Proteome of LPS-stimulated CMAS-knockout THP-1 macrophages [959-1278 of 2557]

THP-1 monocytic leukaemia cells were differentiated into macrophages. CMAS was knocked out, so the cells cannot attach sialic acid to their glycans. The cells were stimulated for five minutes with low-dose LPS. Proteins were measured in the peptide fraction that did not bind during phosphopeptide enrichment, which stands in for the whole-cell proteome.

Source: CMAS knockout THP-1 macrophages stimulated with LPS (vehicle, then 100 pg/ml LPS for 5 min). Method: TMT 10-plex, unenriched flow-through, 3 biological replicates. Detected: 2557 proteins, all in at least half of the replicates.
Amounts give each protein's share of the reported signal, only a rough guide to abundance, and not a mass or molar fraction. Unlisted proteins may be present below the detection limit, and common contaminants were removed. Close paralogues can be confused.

gene,accession,protein_name,share (ppm)
DNAJA2,O60884,DnaJ homolog subfamily A member 2,120
EIF3D,O15371,Eukaryotic translation initiation factor 3 subunit D,120
MYO1E,Q12965,Unconventional myosin-Ie,120
PRKAR2A,P13861,cAMP-dependent protein kinase type II-alpha regulatory subunit,120
GSTK1,Q9Y2Q3,Glutathione S-transferase kappa 1,120
CD9,P21926,CD9 antigen,120
GAK,O14976,Cyclin-G-associated kinase,120
ZNF207,O43670,BUB3-interacting and GLEBS motif-containing protein ZNF207,120
HSD17B10,Q99714,3-hydroxyacyl-CoA dehydrogenase type-2,120
SACM1L,Q9NTJ5,Phosphatidylinositol-3-phosphatase SAC1,120
TMOD3,Q9NYL9,Tropomodulin-3,120
DNPH1,O43598,5-hydroxymethyl-dUMP N-hydrolase,120
TBCB,Q99426,Tubulin-folding cofactor B,120
SEC62,Q99442,Translocation protein SEC62,120
GRHPR,Q9UBQ7,Glyoxylate reductase/hydroxypyruvate reductase,120
LRRFIP1,Q32MZ4,Leucine-rich repeat flightless-interacting protein 1,120
NCBP3,Q53F19,Nuclear cap-binding protein subunit 3,120
TARDBP,Q13148,TAR DNA-binding protein 43,120
STRAP,Q9Y3F4,Serine-threonine kinase receptor-associated protein,120
ZRANB2,O95218,Zinc finger Ran-binding domain-containing protein 2,120
SDC2,P34741,Syndecan-2,120
PICALM,Q13492,Phosphatidylinositol-binding clathrin assembly protein,120
PRDX5,P30044,"Peroxiredoxin-5, mitochondrial",120
SNRPA1,P09661,U2 small nuclear ribonucleoprotein A',110
PFDN2,Q9UHV9,Prefoldin subunit 2,110
NIT2,Q9NQR4,Omega-amidase NIT2,110
NAP1L4,Q99733,Nucleosome assembly protein 1-like 4,110
SEC24D,O94855,Protein transport protein Sec24D,110
SNRPC,P09234,U1 small nuclear ribonucleoprotein C,110
ICAM1,P05362,Intercellular adhesion molecule 1,110
DYNC2H1,Q8NCM8,Cytoplasmic dynein 2 heavy chain 1,110
ALYREF,Q86V81,THO complex subunit 4,110
XRN2,Q9H0D6,5'-3' exoribonuclease 2,110
SSR4,P51571,Translocon-associated protein subunit delta,110
SURF4,O15260,Surfeit locus protein 4,110
NCBP1,Q09161,Nuclear cap-binding protein subunit 1,110
PCYT1A,P49585,Choline-phosphate cytidylyltransferase A,110
SRSF5,Q13243,Serine/arginine-rich splicing factor 5,110
HINT1,P49773,Adenosine 5'-monophosphoramidase HINT1,110
AK3,Q9UIJ7,"GTP:AMP phosphotransferase AK3, mitochondrial",110
SMC2,O95347,Structural maintenance of chromosomes protein 2,110
RPLP2,P05387,Large ribosomal subunit protein P2,110
CORO7,P57737,Coronin-7,110
IGF2BP2,Q9Y6M1,Insulin-like growth factor 2 mRNA-binding protein 2,110
DDX46,Q7L014,Probable ATP-dependent RNA helicase DDX46,110
PYCR2,Q96C36,Pyrroline-5-carboxylate reductase 2,110
ATXN2L,Q8WWM7,Ataxin-2-like protein,110
NLN,Q9BYT8,"Neurolysin, mitochondrial",110
PDLIM5,Q96HC4,PDZ and LIM domain protein 5,110
GFM1,Q96RP9,"Elongation factor G, mitochondrial",110
LACTB2,Q53H82,Endoribonuclease LACTB2,110
NDUFA10,O95299,"NADH dehydrogenase [ubiquinone] 1 alpha subcomplex subunit 10, mitochondrial",110
SRP54,P61011,Signal recognition particle subunit SRP54,110
TMCO1,Q9UM00,Calcium load-activated calcium channel,110
UPF1,Q92900,Regulator of nonsense transcripts 1,110
EIF3C/EIF3CL,Q99613,Eukaryotic translation initiation factor 3 subunit C,110
CALM3/CALM2/CALM1,P0DP25,Calmodulin-3,110
HGS,O14964,Hepatocyte growth factor-regulated tyrosine kinase substrate,110
TXNDC12,O95881,Thioredoxin domain-containing protein 12,110
UFC1,Q9Y3C8,Ubiquitin-fold modifier-conjugating enzyme 1,110
TMX1,Q9H3N1,Thioredoxin-related transmembrane protein 1,100
VAT1,Q99536,Synaptic vesicle membrane protein VAT-1 homolog,100
CPSF6,Q16630,Cleavage and polyadenylation specificity factor subunit 6,100
SLC25A10,Q9UBX3,Mitochondrial dicarboxylate carrier,100
PGLS,O95336,6-phosphogluconolactonase,100
PRKCD,Q05655,Protein kinase C delta type,100
SMARCC1,Q92922,SWI/SNF complex subunit SMARCC1,100
MGST1,P10620,Microsomal glutathione S-transferase 1,100
KPNA4,O00629,Importin subunit alpha-3,100
ESYT2,A0FGR8,Extended synaptotagmin-2,100
PTPN12,Q05209,Tyrosine-protein phosphatase non-receptor type 12,100
SUCLA2,Q9P2R7,"Succinate--CoA ligase [ADP-forming] subunit beta, mitochondrial",100
ATP5ME,P56385,"ATP synthase F(0) complex subunit e, mitochondrial",100
CHMP2A,O43633,Charged multivesicular body protein 2a,100
HMGN3,Q15651,High mobility group nucleosome-binding domain-containing protein 3,100
LSM8,O95777,U6 snRNA-associated Sm-like protein LSm8,100
RBBP7,Q16576,Histone-binding protein RBBP7,100
CBS,P35520,Cystathionine beta-synthase,100
ALDOC,P09972,Fructose-bisphosphate aldolase C,100
BUB3,O43684,Mitotic checkpoint protein BUB3,100
ADPGK,Q9BRR6,ADP-dependent glucokinase,100
CHD4,Q14839,Chromodomain-helicase-DNA-binding protein 4,99
AFG3L2,Q9Y4W6,Mitochondrial inner membrane m-AAA protease component AFG3L2,99
SRSF10,O75494,Serine/arginine-rich splicing factor 10,99
NUP210,Q8TEM1,Nuclear pore membrane glycoprotein 210,99
ALDH16A1,Q8IZ83,Aldehyde dehydrogenase family 16 member A1,98
SLC2A5,P22732,"Solute carrier family 2, facilitated glucose transporter member 5",98
TOMM70,O94826,Mitochondrial import receptor subunit TOM70,98
ATG7,O95352,Ubiquitin-like modifier-activating enzyme ATG7,98
REEP5,Q00765,Receptor expression-enhancing protein 5,98
SNX6,Q9UNH7,Sorting nexin-6,98
CAST,P20810,Calpastatin,98
NHP2,Q9NX24,H/ACA ribonucleoprotein complex subunit 2,98
PLOD3,O60568,Multifunctional procollagen lysine hydroxylase and glycosyltransferase LH3,97
ATP6AP1,Q15904,V-type proton ATPase subunit S1,97
RBM12,Q9NTZ6,RNA-binding protein 12,97
AP1M1,Q9BXS5,AP-1 complex subunit mu-1,97
HSD17B11,Q8NBQ5,Estradiol 17-beta-dehydrogenase 11,96
MSRA,Q9UJ68,Mitochondrial peptide methionine sulfoxide reductase,96
MTA2,O94776,Metastasis-associated protein MTA2,96
GGT1/GGT2P,P19440,Glutathione hydrolase 1 proenzyme,96
ASPH,Q12797,Aspartyl/asparaginyl beta-hydroxylase,96
PTPN11,Q06124,Tyrosine-protein phosphatase non-receptor type 11,96
SH3BP1/BARGIN,Q9Y3L3,SH3 domain-binding protein 1,96
STX12,Q86Y82,Syntaxin-12,96
DSTN,P60981,Destrin,95
XPNPEP1,Q9NQW7,Xaa-Pro aminopeptidase 1,95
TMEM109,Q9BVC6,Voltage-gated monoatomic cation channel TMEM109,95
PFKP,Q01813,"ATP-dependent 6-phosphofructokinase, platelet type",95
PITPNB,P48739,Phosphatidylinositol transfer protein beta isoform,95
CYFIP1,Q7L576,Cytoplasmic FMR1-interacting protein 1,95
LYPLAL1,Q5VWZ2,Lysophospholipase-like protein 1,94
ATP2B1,P20020,Plasma membrane calcium-transporting ATPase 1,94
SRPRB,Q9Y5M8,Signal recognition particle receptor subunit beta,94
FLII,Q13045,Protein flightless-1 homolog,94
SNRPD1,P62314,Small nuclear ribonucleoprotein Sm D1,94
CDV3,Q9UKY7,Protein CDV3 homolog,94
CHMP5,Q9NZZ3,Charged multivesicular body protein 5,94
SSR1,P43307,Translocon-associated protein subunit alpha,94
LAMP1,P11279,Lysosome-associated membrane glycoprotein 1,93
ATP6V1D,Q9Y5K8,V-type proton ATPase subunit D,92
ATP5MG,O75964,"ATP synthase F(0) complex subunit g, mitochondrial",92
SERPINB8,P50452,Serpin B8,92
ATP6V1H,Q9UI12,V-type proton ATPase subunit H,91
GFPT1,Q06210,Glutamine--fructose-6-phosphate aminotransferase [isomerizing] 1,91
UQCRB,P14927,Cytochrome b-c1 complex subunit 7,91
HUWE1,Q7Z6Z7,E3 ubiquitin-protein ligase HUWE1,91
TES,Q9UGI8,Testin,91
ARHGAP30,Q7Z6I6,Rho GTPase-activating protein 30,91
TNRC6B,Q9UPQ9,Trinucleotide repeat-containing gene 6B protein,91
PPP5C,P53041,Serine/threonine-protein phosphatase 5,91
SYNE1,Q8NF91,Nesprin-1,91
ACIN1,Q9UKV3,Apoptotic chromatin condensation inducer in the nucleus,91
CD63,P08962,CD63 antigen,90
TIPRL,O75663,TIP41-like protein,90
ELMO2,Q96JJ3,Engulfment and cell motility protein 2,89
SCAMP3,O14828,Secretory carrier-associated membrane protein 3,89
RTCA,O00442,RNA 3'-terminal phosphate cyclase,89
CPT1A,P50416,"Carnitine O-palmitoyltransferase 1, liver isoform",87
CD53,P19397,Leukocyte surface antigen CD53,87
GATD3,P0DPI2,"Glutamine amidotransferase-like class 1 domain-containing protein 3, mitochondrial",87
PAFAH1B1,P43034,Platelet-activating factor acetylhydrolase IB subunit beta,87
KIF5B,P33176,Kinesin-1 heavy chain,86
P3H1,Q32P28,Prolyl 3-hydroxylase 1,86
BZW2,Q9Y6E2,eIF5-mimic protein 1,86
THOP1,P52888,Thimet oligopeptidase,86
CDK5RAP3,Q96JB5,CDK5 regulatory subunit-associated protein 3,86
CZIB,Q9NWV4,CXXC motif containing zinc binding protein,86
FARSA,Q9Y285,Phenylalanine--tRNA ligase alpha subunit,85
DNAJA1,P31689,DnaJ homolog subfamily A member 1,85
NAA10,P41227,N-alpha-acetyltransferase 10,85
TM9SF2,Q99805,Transmembrane 9 superfamily member 2,84
CTSA,P10619,Lysosomal protective protein,84
PPCS,Q9HAB8,Phosphopantothenate--cysteine ligase,84
TOMM40,O96008,Mitochondrial import receptor subunit TOM40 homolog,84
SNRPE,P62304,Small nuclear ribonucleoprotein E,83
RBM39,Q14498,RNA-binding protein 39,83
DDX19A,Q9NUU7,ATP-dependent RNA helicase DDX19A,83
H2AC6,Q93077,Histone H2A type 1-C,83
NRGN,Q92686,Neurogranin,82
MTCH2,Q9Y6C9,Mitochondrial carrier homolog 2,82
RAE1,P78406,mRNA export factor RAE1,82
ACBD3,Q9H3P7,Golgi resident protein GCP60,82
EIF6,P56537,Eukaryotic translation initiation factor 6,82
ELOB,Q15370,Elongin-B,82
APIP,Q96GX9,Methylthioribulose-1-phosphate dehydratase,82
RUFY1,Q96T51,RUN and FYVE domain-containing protein 1,82
BOLA2,Q9H3K6,BolA-like protein 2,81
UQCRC2,P22695,"Cytochrome b-c1 complex subunit 2, mitochondrial",81
SF3B4,Q15427,Splicing factor 3B subunit 4,81
MARS1,P56192,"Methionine--tRNA ligase, cytoplasmic",80
RUVBL2,Q9Y230,RuvB-like 2,80
ABRACL,Q9P1F3,Costars family protein ABRACL,80
DNMT1,P26358,DNA (cytosine-5)-methyltransferase 1,80
WDR62,O43379,WD repeat-containing protein 62,80
CKAP5,Q14008,Cytoskeleton-associated protein 5,80
CARD9,Q9H257,Caspase recruitment domain-containing protein 9,80
SULT1A1/SULT1A2,P50225,Sulfotransferase 1A1,80
GGCT,O75223,Gamma-glutamylcyclotransferase,79
WDR26,Q9H7D7,WD repeat-containing protein 26,79
UBQLN1,Q9UMX0,Ubiquilin-1,79
FKBP15,Q5T1M5,FK506-binding protein 15,79
CBR1,P16152,Carbonyl reductase [NADPH] 1,79
PDHA1,P08559,"Pyruvate dehydrogenase E1 component subunit alpha, somatic form, mitochondrial",79
CRTAP,O75718,Cartilage-associated protein,78
MARCKS,P29966,Myristoylated alanine-rich C-kinase substrate,78
MOB1A/MOB1B,Q9H8S9,MOB kinase activator 1A,78
SEPTIN9,Q9UHD8,Septin-9,78
EIF1AX/EIF1AY,P47813,"Eukaryotic translation initiation factor 1A, X-chromosomal",78
AIMP2,Q13155,Aminoacyl tRNA synthase complex-interacting multifunctional protein 2,78
USP14,P54578,Ubiquitin carboxyl-terminal hydrolase 14,78
BASP1,P80723,Brain acid soluble protein 1,78
LPCAT2,Q7L5N7,Lysophosphatidylcholine acyltransferase 2,78
EIF4A2,Q14240,Eukaryotic initiation factor 4A-II,77
COA7,Q96BR5,Cytochrome c oxidase assembly factor 7,77
IST1,P53990,IST1 homolog,77
IMPDH1,P20839,Inosine-5'-monophosphate dehydrogenase 1,77
SART3,Q15020,"Spliceosome associated factor 3, U4/U6 recycling protein",77
OGDH,Q02218,2-oxoglutarate dehydrogenase complex component E1,77
PMPCA,Q10713,Mitochondrial-processing peptidase subunit alpha,77
DNAJB1,P25685,DnaJ homolog subfamily B member 1,77
PSD3,Q9NYI0,PH and SEC7 domain-containing protein 3,77
HAT1,O14929,Histone acetyltransferase type B catalytic subunit,77
ETHE1,O95571,"Persulfide dioxygenase ETHE1, mitochondrial",76
LARP1,Q6PKG0,La-related protein 1,76
ADK,P55263,Adenosine kinase,76
PKN1,Q16512,Serine/threonine-protein kinase N1,76
PGAM5,Q96HS1,"Serine/threonine-protein phosphatase PGAM5, mitochondrial",76
DDX18,Q9NVP1,ATP-dependent RNA helicase DDX18,75
DNAJB11,Q9UBS4,DnaJ homolog subfamily B member 11,75
G3BP2,Q9UN86,Ras GTPase-activating protein-binding protein 2,75
NIPSNAP2,O75323,Protein NipSnap homolog 2,75
ECHS1,P30084,"Enoyl-CoA hydratase, mitochondrial",75
ARHGAP18,Q8N392,Rho GTPase-activating protein 18,75
LACTB,P83111,"Serine beta-lactamase-like protein LACTB, mitochondrial",75
DIAPH1,O60610,Protein diaphanous homolog 1,75
PSMD14,O00487,26S proteasome non-ATPase regulatory subunit 14,74
SLC25A20,O43772,Mitochondrial carnitine/acylcarnitine carrier protein,74
TAP1,Q03518,Antigen peptide transporter 1,74
RNASET2,O00584,Ribonuclease T2,74
TBL2,Q9Y4P3,Transducin beta-like protein 2,74
STAT6,P42226,Signal transducer and activator of transcription 6,74
SDHA,P31040,"Succinate dehydrogenase [ubiquinone] flavoprotein subunit, mitochondrial",74
XPO5,Q9HAV4,Exportin-5,74
TIMM44,O43615,Mitochondrial import inner membrane translocase subunit TIM44,74
CIAPIN1,Q6FI81,Anamorsin,74
MCTS1,Q9ULC4,Malignant T-cell-amplified sequence 1,74
GDI1,P31150,Rab GDP dissociation inhibitor alpha,73
NUP93,Q8N1F7,Nuclear pore complex protein Nup93,73
ATOX1,O00244,Copper transport protein ATOX1,73
PURA,Q00577,Transcriptional activator protein Pur-alpha,73
HK1,P19367,Hexokinase-1,73
FAF2,Q96CS3,FAS-associated factor 2,73
CLTB,P09497,Clathrin light chain B,72
RCN1,Q15293,Reticulocalbin-1,72
RAB3GAP2,Q9H2M9,Rab3 GTPase-activating protein non-catalytic subunit,72
PGRMC2,O15173,Membrane-associated progesterone receptor component 2,72
PDXK,O00764,Pyridoxal kinase,72
IRGQ,Q8WZA9,Immunity-related GTPase family Q protein,72
ATP13A1,Q9HD20,Endoplasmic reticulum transmembrane helix translocase,71
BLMH,Q13867,Bleomycin hydrolase,71
AP2A2,O94973,AP-2 complex subunit alpha-2,71
STAT3,P40763,Signal transducer and activator of transcription 3,71
SRRM1,Q8IYB3,Serine/arginine repetitive matrix protein 1,71
PTGS1,P23219,Prostaglandin G/H synthase 1,71
NUTF2,P61970,Nuclear transport factor 2,70
MRPS7,Q9Y2R9,Small ribosomal subunit protein uS7m,70
ARRB1,P49407,Beta-arrestin-1,70
RSU1,Q15404,Ras suppressor protein 1,70
RPF2,Q9H7B2,Ribosome production factor 2 homolog,70
TUBB8,Q3ZCM7,Tubulin beta-8 chain,70
EIF3F,O00303,Eukaryotic translation initiation factor 3 subunit F,70
PRRC1,Q96M27,Protein PRRC1,70
FCER1G,P30273,High affinity immunoglobulin epsilon receptor subunit gamma,70
C1QBP,Q07021,"Complement component 1 Q subcomponent-binding protein, mitochondrial",70
SMC1A,Q14683,Structural maintenance of chromosomes protein 1A,69
ARL6IP5,O75915,PRA1 family protein 3,69
PDCD5,O14737,Programmed cell death protein 5,69
SUCLG2,Q96I99,"Succinate--CoA ligase [GDP-forming] subunit beta, mitochondrial",69
GBE1,Q04446,"1,4-alpha-glucan-branching enzyme",69
SFXN3,Q9BWM7,Sideroflexin-3,69
UBE2D2/UBE2D3/UBE2D4/…,P62837,Ubiquitin-conjugating enzyme E2 D2,69
ZC3H15,Q8WU90,Zinc finger CCCH domain-containing protein 15,69
RP2,O75695,Protein XRP2,69
RPA2,P15927,Replication protein A 32 kDa subunit,69
PGP,A6NDG6,Glycerol-3-phosphate phosphatase,69
GCLC,P48506,Glutamate--cysteine ligase catalytic subunit,68
NCKAP1L,P55160,Nck-associated protein 1-like,68
TMEM43,Q9BTV4,Transmembrane protein 43,68
ARGLU1,Q9NWB6,Arginine and glutamate-rich protein 1,68
CPNE3,O75131,Copine-3,68
GLG1,Q92896,Golgi apparatus protein 1,68
SRGAP2/SRGAP2B/SRGAP2C,O75044,SLIT-ROBO Rho GTPase-activating protein 2,68
CRABP1,P29762,Cellular retinoic acid-binding protein 1,67
COX6C,P09669,Cytochrome c oxidase subunit 6C,67
EIF3H,O15372,Eukaryotic translation initiation factor 3 subunit H,67
DR1,Q01658,Protein Dr1,67
PSIP1,O75475,PC4 and SFRS1-interacting protein,67
RAB35,Q15286,Ras-related protein Rab-35,67
MBNL1,Q9NR56,Muscleblind-like protein 1,67
NOP56,O00567,Nucleolar protein 56,67
SMARCA2,P51531,SWI/SNF-related matrix-associated actin-dependent regulator of chromatin subfamily A member 2,66
BPNT2,Q9NX62,"Golgi-resident adenosine 3',5'-bisphosphate 3'-phosphatase",66
TLN2,Q9Y4G6,Talin-2,66
NAA50,Q9GZZ1,N-alpha-acetyltransferase 50,66
RNPS1,Q15287,RNA-binding protein with serine-rich domain 1,66
BMS1,Q14692,Ribosome biogenesis protein BMS1 homolog,65
LSM6,P62312,U6 snRNA-associated Sm-like protein LSm6,65
SASH3,O75995,SAM and SH3 domain-containing protein 3,65
GLRX3,O76003,Glutaredoxin-3,65
RRS1,Q15050,Ribosome biogenesis regulatory protein homolog,65
SNRNP40,Q96DI7,U5 small nuclear ribonucleoprotein 40 kDa protein,65
RAP1A,P62834,Ras-related protein Rap-1A,65
AIP,O00170,AH receptor-interacting protein,64
STXBP3,O00186,Syntaxin-binding protein 3,64
BPNT1,O95861,"3'(2'),5'-bisphosphate nucleotidase 1",64
EIF3E,P60228,Eukaryotic translation initiation factor 3 subunit E,64
RBX1,P62877,E3 ubiquitin-protein ligase RBX1,64
PLCB2,Q00722,"1-phosphatidylinositol 4,5-bisphosphate phosphodiesterase beta-2",64
RMDN1,Q96DB5,Regulator of microtubule dynamics protein 1,64
EIF3K,Q9UBQ5,Eukaryotic translation initiation factor 3 subunit K,64
RAB8A,P61006,Ras-related protein Rab-8A,64
ITGB7,P26010,Integrin beta-7,64
ZC3HAV1,Q7Z2W4,Zinc finger CCCH-type antiviral protein 1,64
DYNC1I2,Q13409,Cytoplasmic dynein 1 intermediate chain 2,64
TSNAX,Q99598,Translin-associated protein X,64
DNAJC3,Q13217,DnaJ homolog subfamily C member 3,64
CCDC25,Q86WR0,Coiled-coil domain-containing protein 25,64
BCAT1,P54687,"Branched-chain-amino-acid aminotransferase, cytosolic",63
CCAR1,Q8IX12,Cell division cycle and apoptosis regulator protein 1,63
GCC2,Q8IWJ2,GRIP and coiled-coil domain-containing protein 2,63
CUL4A,Q13619,Cullin-4A,63
ACSL3,O95573,Fatty acid CoA ligase Acsl3,63
RANGAP1,P46060,Ran GTPase-activating protein 1,63
MYO18A,Q92614,Unconventional myosin-XVIIIa,63
VPS25,Q9BRG1,Vacuolar protein-sorting-associated protein 25,63
ARPC1A,Q92747,Actin-related protein 2/3 complex subunit 1A,63
SNX3,O60493,Sorting nexin-3,63
GOLGB1,Q14789,Golgin subfamily B member 1,62
M6PR,P20645,Cation-dependent mannose-6-phosphate receptor,62